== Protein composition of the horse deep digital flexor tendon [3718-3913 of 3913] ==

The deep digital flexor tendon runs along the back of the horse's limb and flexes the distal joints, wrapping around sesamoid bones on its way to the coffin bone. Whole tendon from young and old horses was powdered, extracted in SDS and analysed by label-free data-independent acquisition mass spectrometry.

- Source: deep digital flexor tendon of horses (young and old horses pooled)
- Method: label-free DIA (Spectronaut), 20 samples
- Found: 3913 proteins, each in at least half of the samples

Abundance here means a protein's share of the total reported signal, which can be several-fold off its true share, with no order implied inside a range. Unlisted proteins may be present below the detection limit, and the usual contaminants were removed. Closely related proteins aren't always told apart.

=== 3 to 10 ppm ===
gene	protein
A0A3Q2HN80	BolA family member 2
A0A3Q2HXE2	Ig-like domain-containing protein
A0A3Q2I1J3	High mobility group nucleosome binding domain 5
AAMP	Angio associated migratory cell protein
ADHFE1	Hydroxyacid-oxoacid transhydrogenase, mitochondrial
AGPAT3	1-acylglycerol-3-phosphate O-acyltransferase 3
AKAP13	A-kinase anchoring protein 13
AP1S1	Adaptor related protein complex 1 subunit sigma 1
ARID1A	AT-rich interaction domain 1A
ARMCX2	Armadillo repeat containing X-linked 2
BCHE	Cholinesterase
BID	BH3-interacting domain death agonist
CAMK1	Calcium/calmodulin dependent protein kinase I
CETN3	Centrin 3
CHTOP	Chromatin target of PRMT1
CNNM3	Metal transporter
COG6	Conserved oligomeric Golgi complex subunit 6
CPSF4	Cleavage and polyadenylation specificity factor subunit 4
CRELD2	protein disulfide-isomerase
CRTC3	CREB regulated transcription coactivator 3
CSF1	Colony stimulating factor 1
CSNK1G3	Casein kinase I isoform gamma-3
CSTF1	Cleavage stimulation factor 50 kDa subunit
CTDP1	RNA polymerase II subunit A C-terminal domain phosphatase
DHRS4	Dehydrogenase/reductase SDR family member 4
DNAJC17	DnaJ heat shock protein family (Hsp40) member C17
DOK1	Docking protein 1
EBAG9	Estrogen receptor binding site associated antigen 9
ECATH-2	Myeloid cathelicidin 2
EFS	Embryonal Fyn-associated substrate
EMC8	ER membrane protein complex subunit 8
FAM177A1	Family with sequence similarity 177 member A1
FNTB	Protein farnesyltransferase subunit beta
FUCA2	alpha-L-fucosidase
GALNT1	Polypeptide N-acetylgalactosaminyltransferase
GBF1	Golgi brefeldin A resistant guanine nucleotide exchange factor 1
GIGYF2	GRB10 interacting GYF protein 2
GOLGA2	Golgin subfamily A conserved domain-containing protein
GSPT2	G1 to S phase transition 2
HEXD	beta-N-acetylhexosaminidase
INPP4A	phosphatidylinositol-3,4-bisphosphate 4-phosphatase
INPP4B	Inositol polyphosphate-4-phosphatase type II B
INPP5K	Inositol polyphosphate-5-phosphatase K
IRF2BPL	Interferon regulatory factor 2 binding protein like
ITPR1	Inositol 1,4,5-trisphosphate receptor
KDM1A	Lysine-specific histone demethylase
KLF4	KLF transcription factor 4
LOC100146250	AIG1-type G domain-containing protein
LOC100147109	C-type lectin domain-containing protein
LOC100630171	C-C motif chemokine
LOC111769984	Latherin
LOC111772382	Large ribosomal subunit protein uL1m
LRCH1	Leucine rich repeats and calponin homology domain containing 1
LSM8	U6 snRNA-associated Sm-like protein LSm8
MAP2K4	mitogen-activated protein kinase kinase
MFF	Mitochondrial fission factor
MGLL	Monoglyceride lipase
MIDEAS	Mitotic deacetylase associated SANT domain protein
MMS19	MMS19 nucleotide excision repair protein
MORF4L1	Uncharacterized protein
MRPL39	Mitochondrial ribosomal protein L39
MTA2	Metastasis associated 1 family member 2
MTMR12	Myotubularin-related protein 12
MYCBP2	RCR-type E3 ubiquitin transferase
NBEAL1	Neurobeachin like 1
NEGR1	Neuronal growth regulator 1
NFATC2IP	NFATC2-interacting protein
NTAN1	N-terminal asparagine amidase
NUBP1	Cytosolic Fe-S cluster assembly factor NUBP1
OGT	UDP-N-acetylglucosamine--peptide N-acetylglucosaminyltransferase 110 kDa subunit
PAK1	non-specific serine/threonine protein kinase
PAMR1	Inactive serine protease PAMR1
PCID2	PCI domain-containing protein 2
PCYT2	ethanolamine-phosphate cytidylyltransferase
PEX19	Peroxisomal biogenesis factor 19
PHACTR4	Phosphatase and actin regulator 4
PHKB	Phosphorylase b kinase regulatory subunit
PI4K2A	Phosphatidylinositol 4-kinase type 2
PIP4K2C	Phosphatidylinositol 5-phosphate 4-kinase type-2 gamma
PKN1	protein kinase C
PKP4	Plakophilin 4
PLCG1	1-phosphatidylinositol 4,5-bisphosphate phosphodiesterase gamma
PLD1	Phospholipase
PLEK	Pleckstrin
PLPP1	Phospholipid phosphatase 1
PLRG1	Pleiotropic regulator 1
PLSCR4	Phospholipid scramblase
POLR2D	RNA polymerase II subunit D
PPP1R11	E3 ubiquitin-protein ligase PPP1R11
PPP4R2	Protein phosphatase 4 regulatory subunit 2
PPP4R3A	SMEK homolog 1
PRCC	Proline rich mitotic checkpoint control factor
PSMB10	Proteasome subunit beta
PTPMT1	Protein tyrosine phosphatase mitochondrial 1
PTPRD	protein-tyrosine-phosphatase
RGS10	Regulator of G protein signaling 10
RHAG	Ammonium transporter Rh type A
RNF214	Ring finger protein 214
RPP30	Ribonuclease P/MRP subunit p30
RPRD1A	Regulation of nuclear pre-mRNA domain-containing protein
RRM1	Ribonucleoside-diphosphate reductase
SAMD9	Sterile alpha motif domain containing 9
SFXN2	Sidoreflexin
SIDT2	SID1 transmembrane family member 2
SMNDC1	Survival of motor neuron-related-splicing factor 30
SNX21	Sorting nexin family member 21
SNX8	Sorting nexin 8
SRRM1	Serine and arginine repetitive matrix 1
STK39	non-specific serine/threonine protein kinase
STRIP1	Striatin-interacting protein 1
STX2	Syntaxin 2
SZRD1	SUZ domain-containing protein 1
TAMM41	Phosphatidate cytidylyltransferase, mitochondrial
TICAM2	Toll-like receptor adaptor molecule 2
TIGAR	TP53 induced glycolysis regulatory phosphatase
TMEM50A	Transmembrane protein 50A
TNFAIP8	Tumor necrosis factor alpha-induced protein 8
TP53BP2	Tumor protein p53 binding protein 2
TP53RK	non-specific serine/threonine protein kinase
TXNRD3	thioredoxin-disulfide reductase
UBA7	Ubiquitin like modifier activating enzyme 7
UBE3A	Ubiquitin-protein ligase E3A
UBR1	E3 ubiquitin-protein ligase
UFSP2	Ufm1-specific protease 2
UHRF2	E3 ubiquitin-protein ligase UHRF
UQCC1	Ubiquinol-cytochrome c reductase complex assembly factor 1
USP48	Ubiquitin carboxyl-terminal hydrolase 48
WASHC3	WASH complex subunit 3
ZC3H18	Zinc finger CCCH-type containing 18
ZW10	Zw10 kinetochore protein

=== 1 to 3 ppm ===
gene	name
A0A3Q2GWR7	Actin gamma 1
ACAD10	Acyl-CoA dehydrogenase family member 10
ATF7	Cyclic AMP-dependent transcription factor ATF-7
ATG12	Ubiquitin-like protein ATG12
BOC	BOC cell adhesion associated, onco regulated
BYSL	Bystin like
C15H2orf49	Ashwin
CDC73	Cell division cycle 73
CELA1	Chymotrypsin-like elastase family member 1
CERT1	Ceramide transfer protein
CLSTN1	Calsyntenin 1
CRBN	Protein cereblon
CRTC1	CREB regulated transcription coactivator 1
CSGALNACT2	Hexosyltransferase
DHX29	ATP-dependent RNA helicase DHX29
DSC1	Desmocollin 1
ECE1	Endothelin-converting enzyme 1
ELAC2	Zinc phosphodiesterase ELAC protein 2
F8A1	Factor VIII intron 22 protein
FAM107B	Family with sequence similarity 107 member B
GAS2	Growth arrest specific 2
GATAD2B	GATA zinc finger domain containing 2B
GTF2E1	Ral transcription factor IIE subunit 1
HAT1	Histone acetyltransferase type B catalytic subunit
HMG20A	High mobility group protein 20A
HVCN1	Voltage-gated hydrogen channel 1
ICAM2	Intercellular adhesion molecule 2
ITGAM	Integrin subunit alpha M
LOC111767488	peptidylprolyl isomerase
LPCAT4	Lysophosphatidylcholine acyltransferase 4
MAFF	MAF bZIP transcription factor F
MAP7D3	MAP7 domain containing 3
MAX	Protein max
MET	Hepatocyte growth factor receptor
MOB3A	MOB kinase activator 3A
MRPL37	Large ribosomal subunit protein mL37
MTM1	Myotubularin
NUBP2	Cytosolic Fe-S cluster assembly factor NUBP2
OXR1	Uncharacterized protein
PAAF1	Proteasomal ATPase associated factor 1
PDXP	Pyridoxal phosphatase
PIEZO1	Piezo-type mechanosensitive ion channel component
PIK3R1	Phosphatidylinositol 3-kinase regulatory subunit alpha
PLD2	Phospholipase
POLDIP3	DNA polymerase delta interacting protein 3
RAB43	RAB43, member RAS oncogene family
RIN1	Ras and Rab interactor 1
RNASE6	Ribonuclease A D1
RNASEL	Ribonuclease L
RWDD1	RWD domain containing 1
S100B	Protein S100
SCYL1	N-terminal kinase-like protein
SH3BGRL2	SH3 domain-binding glutamic acid-rich-like protein
SIK3	non-specific serine/threonine protein kinase
SLC27A1	long-chain-fatty-acid--CoA ligase
SLC4A1AP	Solute carrier family 4 member 1 adaptor protein
SP1	Sp1 transcription factor
SPECC1L	Cytospin-A
STK19	Serine/threonine kinase 19
THOC2	THO complex subunit 2
TRAPPC8	Trafficking protein particle complex subunit 8
TRIO	non-specific serine/threonine protein kinase
TRIP11	Thyroid hormone receptor interactor 11
UBE4B	Ubiquitin conjugation factor E4
VPS50	VPS50 subunit of EARP/GARPII complex
ZC3H14	Zinc finger CCCH domain-containing protein 14